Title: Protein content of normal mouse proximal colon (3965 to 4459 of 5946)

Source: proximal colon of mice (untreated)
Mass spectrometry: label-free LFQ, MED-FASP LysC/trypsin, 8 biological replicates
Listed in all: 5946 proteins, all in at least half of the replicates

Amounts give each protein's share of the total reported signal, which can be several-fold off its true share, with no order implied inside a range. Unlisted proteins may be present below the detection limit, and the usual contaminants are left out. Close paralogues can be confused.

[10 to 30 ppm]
ATP-binding cassette sub-family D member 1 (Abcd1)
3-ketoacyl-CoA thiolase B, peroxisomal (Acaa1b)
Acyl-coenzyme A thioesterase 1 (Acot1)
Tartrate-resistant acid phosphatase type 5 (Acp5)
Beta-actin-like protein 2 (Actbl2)
Acylphosphatase-1 (Acyp1)
Activity-dependent neuroprotector homeobox protein (Adnp)
AF4/FMR2 family member 1 (Aff1)
AFG1-like ATPase (Afg1l)
ATPase family gene 2 protein homolog A (Afg2a)
1-acyl-sn-glycerol-3-phosphate acyltransferase beta (Agpat2)
1-acyl-sn-glycerol-3-phosphate acyltransferase gamma (Agpat3)
1-acyl-sn-glycerol-3-phosphate acyltransferase epsilon (Agpat5)
Allograft inflammatory factor 1 (Aif1)
Ferroptosis suppressor protein 1 (Aifm2)
AKT-interacting protein (Aktip)
GDP-Man:Man(3)GlcNAc(2)-PP-Dol alpha-1,2-mannosyltransferase (Alg11)
Pancreatic alpha-amylase 2a5 (Amy2a5)
Anaphase-promoting complex subunit 4 (Anapc4)
Anaphase-promoting complex subunit 7 (Anapc7)
Ankyrin repeat and MYND domain-containing protein 2 (Ankmy2)
Serine/threonine-protein phosphatase 6 regulatory ankyrin repeat subunit A (Ankrd28)
tRNA endonuclease ANKZF1 (Ankzf1)
ADP-ribosylation factor-like protein 3 (Arl3)
Arf-GAP with SH3 domain, ANK repeat and PH domain-containing protein 2 (Asap2)
Set1/Ash2 histone methyltransferase complex subunit ASH2 (Ash2l)
Autophagy-related protein 2 homolog A (Atg2a)
Ubiquitin-like-conjugating enzyme ATG3 (Atg3)
Autophagy protein 5 (Atg5)
Autophagy-related protein 9A (Atg9a)
BET1-like protein (Bet1l)
Biogenesis of lysosome-related organelles complex 1 subunit 3 (Bloc1s3)
Bisphosphoglycerate mutase (Bpgm)
Bromodomain-containing protein 2 (Brd2)
Protein BRICK1 (Brk1)
Protein BUD31 homolog (Bud31)
C2 domain-containing protein 5 (C2cd5)
Complement C5 (C5)
Core-binding factor subunit beta (Cbfb)
Coiled-coil domain-containing protein 124 (Ccdc124)
Coiled-coil domain-containing protein 186 (Ccdc186)
Coiled-coil domain-containing protein 43 (Ccdc43)
Copper chaperone for superoxide dismutase (Ccs)
H-2 class II histocompatibility antigen gamma chain (Cd74)
Cell division cycle protein 23 homolog (Cdc23)
CUB domain-containing protein 1 (Cdcp1)
Cyclin-dependent kinase 11B (Cdk11b)
Cyclin-dependent kinase 18 (Cdk18)
Cyclin-dependent kinase 2 (Cdk2)
Cyclin-dependent kinase 9 (Cdk9)
Cyclin-dependent kinase inhibitor 1B (Cdkn1b)
Centrosomal protein of 170 kDa protein B (Cep170b)
Carboxylic ester hydrolase (Ces2g)
Cilia- and flagella-associated protein 20 (Cfap20)
Craniofacial development protein 1 (Cfdp1)
Complement factor H (Cfh)
Complement factor I (Cfi)
CGG triplet repeat-binding protein 1 (Cggbp1)
Chitinase domain-containing protein 1 (Chid1)
Rab proteins geranylgeranyltransferase component A 1 (Chm)
Cytosolic iron-sulfur assembly component 3 (Ciao3)
Calcium and integrin-binding protein 1 (Cib1)
Claudin-2 (Cldn2)
Polyribonucleotide 5'-hydroxyl-kinase Clp1 (Clp1)
Clarin-3 (Clrn3)
CCR4-NOT transcription complex subunit 10 (Cnot10)
CCR4-NOT transcription complex subunit 2 (Cnot2)
CCR4-NOT transcription complex subunit 3 (Cnot3)
Protein cordon-bleu (Cobl)
Collagen alpha-2(V) chain (Col5a2)
Collagen alpha-5(VI) chain (Col6a5)
Capping protein inhibiting regulator of actin like (Cracdl)
Cyclic AMP-responsive element-binding protein 1 (Creb1)
Alpha-crystallin B chain (Cryab)
Catenin alpha-2 (Ctnna2)
Cytochrome P450 2C40 (Cyp2c40)
CYFIP-related Rac1 interactor A (Cyria)
Cytohesin-1 (Cyth1)
Disheveled-associated activator of morphogenesis 1 (Daam1)
Disabled homolog 2 (Dab2)
Triacylglycerol hydrolase DDHD2 (Ddhd2)
Probable ATP-dependent RNA helicase DDX27 (Ddx27)
Probable ATP-dependent RNA helicase DDX47 (Ddx47)
ATP-dependent RNA helicase DDX50 (Ddx50)
ATP-dependent RNA helicase DDX54 (Ddx54)
Sphingolipid delta(4)-desaturase/C4-monooxygenase DES2 (Degs2)
DENN domain-containing protein 10 (Dennd10)
Diacylglycerol kinase zeta (Dgkz)
Deoxyguanosine kinase, mitochondrial (Dguok)
Trans-1,2-dihydrobenzene-1,2-diol dehydrogenase (Dhdh)
Dehydrogenase/reductase SDR family member 13 (Dhrs13)
DnaJ homolog subfamily C member 1 (Dnajc1)
DnaJ homolog subfamily C member 9 (Dnajc9)
Dynamin-1 (Dnm1)
ATP-dependent RNA helicase homolog DQX1 (Dqx1)
Protein Dr1 (Dr1)
Dystrobrevin alpha (Dtna)
Enoyl-CoA hydratase domain-containing protein 3, mitochondrial (Echdc3)
Evolutionarily conserved signaling intermediate in Toll pathway, mitochondrial (Ecsit)
Polycomb protein EED (Eed)
Eukaryotic elongation factor 2 kinase (Eef2k)
EH domain-binding protein 1-like protein 1 (Ehbp1l1)
ETS homologous factor (Ehf)
Elongator complex protein 2 (Elp2)
ER membrane protein complex subunit 8 (Emc8)
Ribosomal RNA small subunit methyltransferase NEP1 (Emg1)
Band 4.1-like protein 4B (Epb41l4b)
Espin (Espn)
Epithelial splicing regulatory protein 2 (Esrp2)
Exosome complex exonuclease RRP42 (Exosc7)
Exosome complex component RRP45 (Exosc9)
Oxaloacetate tautomerase Fahd2a, mitochondrial (Fahd2a)
Protein FAM83B (Fam83b)
FAST kinase domain-containing protein 2, mitochondrial (Fastkd2)
F-box only protein 3 (Fbxo3)
Fer1l6
FYVE, RhoGEF and PH domain-containing protein 4 (Fgd4)
Four and a half LIM domains protein 2 (Fhl2)
Peptidyl-prolyl cis-trans isomerase FKBP10 (Fkbp10)
Peptidyl-prolyl cis-trans isomerase FKBP9 (Fkbp9)
Leucine-rich repeat transmembrane protein FLRT3 (Flrt3)
Formin-binding protein 1 (Fnbp1)
Formin-binding protein 1-like (Fnbp1l)
Protein FRG1 (Frg1)
Tyrosine-protein kinase FRK (Frk)
GA-binding protein alpha chain (Gabpa)
Guanylate-binding protein 3 (Gbp3)
Guanylate-binding protein 9 (Gbp9)
Glutathione hydrolase 6 (Ggt6)
GH3 domain-containing protein (Ghdc)
Glia maturation factor gamma (Gmfg)
Guanine nucleotide-binding protein G(i) subunit alpha-1 (Gnai1)
Guanine nucleotide-binding protein G(I)/G(S)/G(O) subunit gamma-2 (Gng2)
Guanine nucleotide-binding protein-like 3 (Gnl3)
Glycerol-3-phosphate acyltransferase 1, mitochondrial (Gpam)
Protein GPR107 (Gpr107)
Glutathione peroxidase 7 (Gpx7)
G-rich sequence factor 1 (Grsf1)
General transcription factor IIF subunit 1 (Gtf2f1)
General transcription factor IIH subunit 4 (Gtf2h4)
Glucoside xylosyltransferase 1 (Gxylt1)
H-2 class II histocompatibility antigen, E-B beta chain (H2-Eb1)
Protein deacetylase HDAC6 (Hdac6)
5'-deoxynucleotidase HDDC2 (Hddc2)
Heparan-alpha-glucosaminide N-acetyltransferase (Hgsnat)
High mobility group protein 20A (Hmg20a)
Haptoglobin (Hp)
Islet cell autoantigen 1 (Ica1)
Interferon alpha-inducible protein 27-like protein 2B (Ifi27l2b)
Immunoglobulin kappa variable 4-57 (Igkv4-57)
Pro-interleukin-16 (Il16)
Integrator complex subunit 2 (Ints2)
Integrator complex subunit 8 (Ints8)
Integrator complex subunit 9 (Ints9)
Importin-11 (Ipo11)
IQ motif and SEC7 domain-containing protein 1 (Iqsec1)
Immunity-related GTPase family M protein 2 (Irgm2)
Integrin alpha-M (Itgam)
Inositol 1,4,5-trisphosphate-gated calcium channel ITPR1 (Itpr1)
Ketohexokinase (Khk)
Dyslexia-associated protein KIAA0319-like protein (Kiaa0319l)
Kinesin-like protein KIF21B (Kif21b)
Keratinocyte-associated protein 3 (Krtcap3)
Kynurenine--oxoglutarate transaminase 1 (Kyat1)
Glutathione S-transferase LANCL1 (Lancl1)
Leucine carboxyl methyltransferase 1 (Lcmt1)
LIM domain-containing protein 1 (Limd1)
LIM and senescent cell antigen-like-containing domain protein 2 (Lims2)
Acyl-CoA:lysophosphatidylglycerol acyltransferase 1 (Lpgat1)
Phosphatidate phosphatase LPIN3 (Lpin3)
Large subunit GTPase 1 homolog (Lsg1)
Protein LSM12 (Lsm12)
Putative RNA-binding protein Luc7-like 1 (Luc7l)
Cell growth-regulating nucleolar protein (Lyar)
Leucine zipper transcription factor-like protein 1 (Lztfl1)
Endoplasmic reticulum mannosyl-oligosaccharide 1,2-alpha-mannosidase (Man1b1)
Mitogen-activated protein kinase kinase kinase 20 (Map3k20)
Mitogen-activated protein kinase 9 (Mapk9)
Muscleblind like splicing regulator 1 (Mbnl1)
MAPK regulated corepressor interacting protein 2 (Mcrip2)
7SK snRNA methylphosphate capping enzyme (Mepce)
eEF1A lysine and N-terminal methyltransferase (Mettl13)
RNA N(6)-adenosine-methyltransferase METTL16 (Mettl16)
Mitochondrial fission factor (Mff)
Protein MIX23 (Mix23)
Vacuolar fusion protein MON1 homolog B (Mon1b)
MAGUK p55 subfamily member 7 (Mpp7)
Large ribosomal subunit protein uL30m (Mrpl30)
Large ribosomal subunit protein mL48 (Mrpl48)
Small ribosomal subunit protein uS12m (Mrps12)
Small ribosomal subunit protein uS14m (Mrps14)
Large ribosomal subunit protein mL66 (Mrps18a)
Small ribosomal subunit protein mS40 (Mrps18b)
Small ribosomal subunit protein mS25 (Mrps25)
Methionine-R-sulfoxide reductase B3, mitochondrial (Msrb3)
Mitochondrial fission regulator 1-like (Mtfr1l)
5-formyltetrahydrofolate cyclo-ligase (Mthfsl)
Translation initiation factor IF-2, mitochondrial (Mtif2)
Poly(A) RNA polymerase, mitochondrial (Mtpap)
Microtubule-associated tumor suppressor 1 homolog (Mtus1)
Unconventional myosin-Ig (Myo1g)
Marginal zone B- and B1-cell-specific protein (Mzb1)
N-acylethanolamine-hydrolyzing acid amidase (Naaa)
Neurochondrin (Ncdn)
Cytoplasmic protein NCK2 (Nck2)
NADH dehydrogenase [ubiquinone] 1 alpha subcomplex assembly factor 4 (Ndufaf4)
Serine/threonine-protein kinase Nek7 (Nek7)
Serine/threonine-protein kinase Nek9 (Nek9)
Nestin (Nes)
NudC domain-containing protein 2 (Nudcd2)
Tudor-interacting repair regulator protein (Nudt16l1)
Nuclear pore glycoprotein p62 (Nup62)
Metalloendopeptidase OMA1, mitochondrial (Oma1)
Alpha-1-acid glycoprotein 1 (Orm1)
Oxysterol-binding protein-related protein 11 (Osbpl11)
Oxysterol-binding protein-related protein 2 (Osbpl2)
Oxidoreductase NAD-binding domain-containing protein 1 (Oxnad1)
Ig kappa chain V-V region HP 93G7 (P01645)
Ig heavy chain V region AC38 205.12 (P06330)
Polyadenylate-binding protein-interacting protein 2 (Paip2)
Paralemmin-1 (Palm)
Protein PALS1 (Pals1)
Poly(A) polymerase alpha (Papola)
Poly(ADP-ribose) glycohydrolase (Parg)
Protein mono-ADP-ribosyltransferase PARP10 (Parp10)
Pyruvate dehydrogenase phosphatase regulatory subunit, mitochondrial (Pdpr)
PDZ domain-containing protein 8 (Pdzd8)
Pescadillo homolog (Pes1)
Phosphatidylinositol 4-kinase type 2-alpha (Pi4k2a)
Phosphatidylinositol 3-kinase regulatory subunit alpha (Pik3r1)
Phosphatidylinositol 5-phosphate 4-kinase type-2 alpha (Pip4k2a)
Pirin (Pir)
5'-3' exonuclease PLD4 (Pld4)
Phospholipid transfer protein (Pltp)
DNA-directed RNA polymerase II subunit RPB7 (Polr2g)
Protein phosphatase 1 regulatory subunit 14D (Ppp1r14d)
Protein phosphatase 1 regulatory subunit 21 (Ppp1r21)
Neurabin-2 (Ppp1r9b)
Serine/threonine-protein phosphatase 2A catalytic subunit alpha isoform (Ppp2ca)
Serine/threonine-protein phosphatase 2A 56 kDa regulatory subunit beta isoform (Ppp2r5b)
5'-AMP-activated protein kinase subunit gamma-2 (Prkag2)
cAMP-dependent protein kinase type II-beta regulatory subunit (Prkar2b)
Protein kinase C iota type (Prkci)
Proteasome inhibitor PI31 subunit (Psmf1)
Proteasome assembly chaperone 1 (Psmg1)
Proteasome assembly chaperone 4 (Psmg4)
Focal adhesion kinase 1 (Ptk2)
Protein-tyrosine kinase 2-beta (Ptk2b)
Protein tyrosine phosphatase type IVA 1 (Ptp4a1)
Receptor-type tyrosine-protein phosphatase gamma (Ptprg)
Receptor-type tyrosine-protein phosphatase-like N (Ptprn)
Periodic tryptophan protein 1 homolog (Pwp1)
Peroxidasin homolog (Pxdn)
UPF0598 protein C8orf82 homolog (Q8VE95)
Transcriptional regulator QRICH1 (Qrich1)
Sulfhydryl oxidase 2 (Qsox2)
Ras-related protein Rab-33B (Rab33b)
Ras-related protein Rab-3A (Rab3a)
Ras-related protein Rab-8B (Rab8b)
DNA repair protein RAD50 (Rad50)
RNA guanine-N7 methyltransferase activating subunit (Ramac)
Ras association (RalGDS/AF-6) and pleckstrin homology domains 1 (Raph1)
Ras GTPase-activating protein 1 (Rasa1)
Retinoblastoma-binding protein 5 (Rbbp5)
E3 ubiquitin-protein ligase RBBP6 (Rbbp6)
RanBP-type and C3HC4-type zinc finger-containing protein 1 (Rbck1)
RNA binding protein fox-1 homolog 2 (Rbfox2/Rbfox1)
RNA-binding protein 5 (Rbm5)
RNA-binding motif protein, X chromosome (Rbmx)
Retinol-binding protein 4 (Rbp4)
Reticulocalbin-1 (Rcn1)
N-acylglucosamine 2-epimerase (Renbp)
Reticulophagy regulator 2 (Retreg2)
2-iminobutanoate/2-iminopropanoate deaminase (Rida)
Ribonuclease 4 (Rnase4)
Ribosome production factor 2 homolog (Rpf2)
Regulation of nuclear pre-mRNA domain-containing protein 2 (Rprd2)
Regulatory-associated protein of mTOR (Rptor)
U3 small nucleolar RNA-interacting protein 2 (Rrp9)
Retinoic acid receptor RXR-alpha (Rxra)
Specifically androgen-regulated gene protein (Sarg)
SR-related CTD-associated factor 11 (Scaf11)
Saccharopine dehydrogenase-like oxidoreductase (Sccpdh)
Nucleoporin SEH1 (Seh1l)
Stress-associated endoplasmic reticulum protein 1 (Serp1/Serp2)
Plasma protease C1 inhibitor (Serping1)
Splicing factor 3B subunit 5 (Sf3b5)
Sideroflexin-2 (Sfxn2)
Sphingosine-1-phosphate phosphatase 1 (Sgpp1)
SH2 domain-containing protein 4A (Sh2d4a)
Endophilin-A1 (Sh3gl2)
SHC-transforming protein 1 (Shc1)
Peroxisomal membrane protein PMP34 (Slc25a17)
Mitochondrial nicotinamide adenine dinucleotide transporter SLC25A51 (Slc25a51)
Slc35a4
Solute carrier family 35 member E1 (Slc35e1)
Zinc transporter ZIP5 (Slc39a5)
High affinity cationic amino acid transporter 1 (Slc7a1)
Small acidic protein (Smap)
SNARE-associated protein Snapin (Snapin)
Sorting nexin-17 (Snx17)
Ankyrin repeat domain-containing protein SOWAHC (Sowahc)
Transcription factor Sp1 (Sp1)
Signal peptide peptidase-like 2A (Sppl2a)
Sarcospan (Sspn)
RNA polymerase II subunit A C-terminal domain phosphatase SSU72 (Ssu72)
Cohesin subunit SA-1 (Stag1)
Signal transducer and activator of transcription 5B (Stat5b)
Striatin-interacting protein 1 (Strip1)
Surfeit locus protein 6 (Surf6)
Synapsin-1 (Syn1)
TBC1 domain family member 22A (Tbc1d22a)
TBC1 domain family member 4 (Tbc1d4)
Transducin beta-like protein 3 (Tbl3)
Tectonin beta-propeller repeat-containing protein 1 (Tecpr1)
Thymocyte nuclear protein 1 (Thyn1)
Mitochondrial import inner membrane translocase subunit Tim23 (Timm23)
Mitochondrial import inner membrane translocase subunit Tim9 (Timm9)
Transmembrane protein 186 (Tmem186)
Transmembrane protein 19 (Tmem19)
Transmembrane protein 9B (Tmem9b)
TOM1-like protein 1 (Tom1l1)
Transformer-2 protein homolog alpha (Tra2a)
Trafficking protein particle complex subunit 1 (Trappc1)
Trafficking protein particle complex subunit 4 (Trappc4)
E3 ubiquitin-protein ligase Trim36 (Trim36)
E3 ubiquitin-protein ligase TRIM56 (Trim56)
tRNA (guanine(27)-N(2))-dimethyltransferase (Trmt1l)
tRNA (guanine(37)-N(1))-methyltransferase (Trmt5)
Tetratricopeptide repeat protein 7A (Ttc7a)
Tetratricopeptide repeat protein 9C (Ttc9c)
Tubulin beta-3 chain (Tubb3)
Non-receptor tyrosine-protein kinase TYK2 (Tyk2)
Ubiquitin-conjugating enzyme E2 R2 (Ube2r2)
UBX domain-containing protein 7 (Ubxn7)
Protein unc-119 homolog B (Unc119b)
Protein unc-13 homolog B (Unc13b)
Regulator of nonsense transcripts 2 (Upf2)
Ubiquitin carboxyl-terminal hydrolase 8 (Usp8)
Probable U3 small nucleolar RNA-associated protein 11 (Utp11)
Small subunit processome component 20 homolog (Utp20)
Prefoldin subunit 3 (Vbp1)
Vitamin D3 receptor (Vdr)
Vesicle transport through interaction with t-SNAREs homolog 1B (Vti1b)
Tryptophan--tRNA ligase, mitochondrial (Wars2)
WW domain-binding protein 2 (Wbp2)
WD repeat-containing protein 18 (Wdr18)
pre-mRNA 3' end processing protein WDR33 (Wdr33)
WD repeat domain 36 (Wdr36)
WD repeat-containing protein 44 (Wdr44)
WD repeat-containing protein 5 (Wdr5)
Serine/threonine-protein kinase WNK1 (Wnk1)
ATPase WRNIP1 (Wrnip1)
WW domain-containing oxidoreductase (Wwox)
Exportin-T (Xpot)
5'-3' exoribonuclease 1 (Xrn1)
Carbohydrate deacetylase (Ydjc)
Protein YIF1B (Yif1b)
Protein YIPF2 (Yipf2)
YLP motif-containing protein 1 (Ylpm1)
YTH domain-containing family protein 1 (Ythdf1)
Protein archease (Zbtb8os)
Zinc finger protein 219 (Znf219)
E3 ubiquitin-protein ligase ZNF598 (Znf598)
Zinc finger protein 638 (Znf638)

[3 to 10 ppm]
Angio-associated migratory cell protein (Aamp)
Anaphase-promoting complex subunit 5 (Anapc5)
Ankyrin-2 (Ank2)
Arf-GAP with Rho-GAP domain, ANK repeat and PH domain-containing protein 2 (Arap2)
Autophagy-related protein 16-1 (Atg16l1)
Phospholipid-transporting ATPase IF (Atp11b)
V-type proton ATPase subunit S1 (Atp6ap1)
V-type proton ATPase 16 kDa proteolipid subunit c (Atp6v0c)
Branched-chain alpha-ketoacid dehydrogenase kinase (Bckdk)
Bcl-2-like protein 1 (Bcl2l1)
Vesicle transport protein SEC20 (Bnip1)
Calcium-binding protein 39-like (Cab39l)
Coiled-coil domain-containing protein 12 (Ccdc12)
Coiled-coil domain-containing protein 88B (Ccdc88b)
Carboxylic ester hydrolase (Ces2b)
CLIP-associating protein 1 (Clasp1)
Cytochrome P450 CYP4F13 (Cyp4f13)
Death-associated protein 1 (Dap)
DDB1- and CUL4-associated factor 7 (Dcaf7)
UDP-N-acetylglucosamine--dolichyl-phosphate N-acetylglucosaminephosphotransferase (Dpagt1)
Decapping and exoribonuclease protein (Dxo)
Elongation factor 1-alpha 2 (Eef1a2)
ER membrane protein complex subunit 4 (Emc4)
Bis(5'-adenosyl)-triphosphatase enpp4 (Enpp4)
EPM2A-interacting protein 1 (Epm2aip1)
Prothrombin (F2)
Acyl-CoA 6-desaturase (Fads2)
FAT atypical cadherin 1 (Fat1)
Squalene synthase (Fdft1)
Ketosamine-3-kinase (Fn3krp)
Protein farnesyltransferase subunit beta (Fntb)
Frataxin, mitochondrial (Fxn)
Gamma-aminobutyric acid receptor-associated protein (Gabarap)
Gamma-aminobutyric acid receptor-associated protein-like 2 (Gabarapl2)
Glutamyl-tRNA(Gln) amidotransferase subunit B, mitochondrial (Gatb)
Golgi to ER traffic protein 4 homolog (Get4)
Predicted gene, 28036 (Gm28036)
N-acetylglucosamine-6-sulfatase (Gns)
Golgin subfamily A member 1 (Golga1)
Glypican-4 (Gpc4)
Histone deacetylase 2 (Hdac2)
Histone deacetylase 3 (Hdac3)
Hexokinase-3 (Hk3)
Heat shock 70 kDa protein 13 (Hspa13)
Interferon-related developmental regulator 2 (Ifrd2)
Interleukin-10 receptor subunit beta (Il10rb)
Inositol polyphosphate-4-phosphatase type I A (Inpp4a)
Integrator complex subunit 10 (Ints10)
Interleukin-1 receptor-associated kinase 4 (Irak4)
Integrin alpha-4 (Itga4)
Protein IWS1 homolog (Iws1)
Jupiter microtubule associated homolog 2 (Jpt2)
Kalirin (Kalrn)
Potassium voltage-gated channel subfamily KQT member 1 (Kcnq1)
Kinase D-interacting substrate of 220 kDa (Kidins220)
Kinesin-like protein KIF1C (Kif1c)
Kinesin-like protein KIF3B (Kif3b)
U6 snRNA-associated Sm-like protein LSm1 (Lsm1)
Protein LSM14 homolog B (Lsm14b)
MAP kinase-activating death domain protein (Madd)
Microtubule-associated protein tau (Mapt)
MICAL-like protein 2 (Micall2)
GATOR2 complex protein MIOS (Mios)
Mixed lineage kinase domain-like protein (Mlkl)
Motile sperm domain-containing protein 2 (Mospd2)
mRNA turnover protein 4 homolog (Mrto4)
Matrix remodeling-associated protein 8 (Mxra8)
Nucleus accumbens-associated protein 1 (Nacc1)
N-acetylglucosamine-1-phosphodiester alpha-N-acetylglucosaminidase (Nagpa)
Asparaginyl-tRNA synthetase (Nars2)
Nuclear cap-binding protein subunit 3 (Ncbp3)
Polynucleotide 5'-hydroxyl-kinase NOL9 (Nol9)
NPC intracellular cholesterol transporter 1 (Npc1)
Cytosolic Fe-S cluster assembly factor NUBP2 (Nubp2)
Peroxisomal coenzyme A diphosphatase NUDT7 (Nudt7)
FMR1-interacting protein NUFIP2 (Nufip2)
Nucleoporin Nup37 (Nup37)
Deubiquitinase OTUD6B (Otud6b)
Pantothenate kinase 1 (Pank1)
4'-phosphopantetheine phosphatase (Pank4)
Partitioning defective 3 homolog (Pard3)
Protein mono-ADP-ribosyltransferase PARP3 (Parp3)
Peroxisomal membrane protein PEX13 (Pex13)
Prefoldin subunit 1 (Pfdn1)
Phosphatidylinositol 4-kinase beta (Pi4kb)
Pleckstrin homology domain-containing family O member 2 (Plekho2)
Probable thioesterase PNKD (Pnkd)
DNA-directed RNA polymerases I and III subunit RPAC1 (Polr1c)
Peptidyl-prolyl cis-trans isomerase-like 4 (Ppil4)
Lysosomal thioesterase PPT2 (Ppt2)
Prolyl-tRNA synthetase associated domain-containing protein 1 (Prorsd1)
Putative peptidyl-tRNA hydrolase PTRHD1 (Ptrhd1)
Ras-related protein Rab-17 (Rab17)
RNA-binding protein 26 (Rbm26)
CAAX prenyl protease 2 (Rce1)
REST corepressor 1 (Rcor1)
Retinol dehydrogenase 7 (Rdh7)
RELT-like protein 1 (Rell1)
Replication factor C subunit 5 (Rfc5)
E3 ubiquitin-protein ligase RING2 (Rnf2)
Protein S100-G (S100g)
Adenosine 3'-phospho 5'-phosphosulfate transporter 2 (Slc35b3)
Probable RNA polymerase II nuclear localization protein SLC7A6OS (Slc7a6os)
Solute carrier organic anion transporter family member 2A1 (Slco2a1)
Survival of motor neuron-related-splicing factor 30 (Smndc1)
Spermine synthase (Sms)
Synaptosomal-associated protein 29 (Snap29)
Splicing regulatory glutamine/lysine-rich protein 1 (Srek1)
Signal transducer and activator of transcription 2 (Stat2)
TBC domain-containing protein kinase-like protein (Tbck)
Thrombospondin-4 (Thbs4)
Mitochondrial import inner membrane translocase subunit Tim17-A (Timm17a)
Cell cycle control protein 50A (Tmem30a)
Torsin-1A (Tor1a)
Trafficking protein particle complex subunit 10 (Trappc10)
E3 ubiquitin-protein ligase TRIM32 (Trim32)
Gamma-tubulin complex component 3 (Tubgcp3)
Dolichyl-diphosphooligosaccharide--protein glycosyltransferase subunit TUSC3 (Tusc3)
Ubiquitin-conjugating enzyme E2 D2 (Ube2d2)
Ubiquitin-conjugating enzyme E2 H (Ube2h)
Up-regulator of cell proliferation (Urgcp)
Vesicle transport protein USE1 (Use1)
Proto-oncogene vav (Vav1)
Vacuolar protein sorting-associated protein 37C (Vps37c)
WD repeat- and FYVE domain-containing protein 4 (Wdfy4)
Protein YIF1A (Yif1a)
YTH domain-containing protein 1 (Ythdc1)
Zinc finger CCCH domain-containing protein 4 (Zc3h4)
Zinc finger protein 22 (Znf22)
Protein zyg-11 homolog B (Zyg11b)